Homo sapiens KRT35 Keratin, type I cuticular Ha5

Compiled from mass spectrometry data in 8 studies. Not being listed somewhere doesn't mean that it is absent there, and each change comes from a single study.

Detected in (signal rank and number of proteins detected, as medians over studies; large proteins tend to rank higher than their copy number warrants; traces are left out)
- hair shaft  no. 10 of 440 (3 studies, 10 to 15)
- hair  no. 16 of 340 (2 studies, 14 to 17)
- seminal vesicle  no. 460 of 1800 (1 study)
- thyroid  no. 650 of 2200 (1 study)
- melanoma  no. 1400 of 7300 (1 study)
- anus  no. 1500 of 2600 (1 study)
- tonsil  no. 1500 of 2200 (1 study)
- adrenal gland  no. 2400 of 3600 (1 study)

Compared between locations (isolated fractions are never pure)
- Homo sapiens; cultured fibroblasts vs cultured keratinocytes: quantified only in keratinocytes (n=5)